Equus caballus cytochrome c oxidase subunit VIIa polypeptide 1 (muscle) (COX7A1) [ENSECAP00000009257]

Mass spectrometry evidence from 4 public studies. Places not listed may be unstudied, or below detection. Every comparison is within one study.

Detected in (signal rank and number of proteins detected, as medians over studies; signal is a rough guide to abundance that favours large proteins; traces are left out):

* left atrium  no. 77 of 3100 (3 studies, 56 to 340)
* left ventricle  no. 330 of 3600 (2 studies, 79 to 570)
* right ventricle  no. 410 of 4600 (1 study)
* right atrium  no. 540 of 3900 (2 studies, 110 to 960)
* superficial digital flexor tendon  no. 2800 of 4600 (1 study)